Staphylococcus aureus SAUSA300_0251 – Putative teichoic acid biosynthesis protein [A0A0H2XIC9]

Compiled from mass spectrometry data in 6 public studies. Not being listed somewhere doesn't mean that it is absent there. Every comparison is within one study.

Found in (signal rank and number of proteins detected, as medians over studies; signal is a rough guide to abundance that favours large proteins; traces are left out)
• cultured cells — rank 340 of 1400 (6 studies, 260 to 600)

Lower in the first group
• 16 h vs 3 h of growth [cells of Staphylococcus aureus USA300 LAC grown in TSB]: 1.7× (n=4)
• 6 h vs 3 h of growth [secreted proteins from Staphylococcus aureus USA300 LAC cultures grown in TSB]: 2× (n=4)
• 16 h vs 3 h of growth [secreted proteins from Staphylococcus aureus USA300 LAC cultures grown in TSB]: 4.1× (n=4)